**BCAL1648 Stress-related protein, Burkholderia cenocepacia [B4E8S1]**

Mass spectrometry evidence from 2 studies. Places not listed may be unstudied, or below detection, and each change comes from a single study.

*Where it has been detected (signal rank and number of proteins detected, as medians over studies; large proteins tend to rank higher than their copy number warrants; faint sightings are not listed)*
  cultured cells; no. 1200 of 2200 (2 studies, 870 to 1500)

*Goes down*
  pglL deletion vs wild type [Burkholderia cenocepacia K56-2 whole cells grown in LB]: 1.8x (n=5)
  OGC deletion vs wild type [Burkholderia cenocepacia K56-2 whole cells grown in LB]: 1.9x (n=5)
  pglL and OGC double deletion vs wild type [Burkholderia cenocepacia K56-2 whole cells grown in LB]: 1.7x (n=5)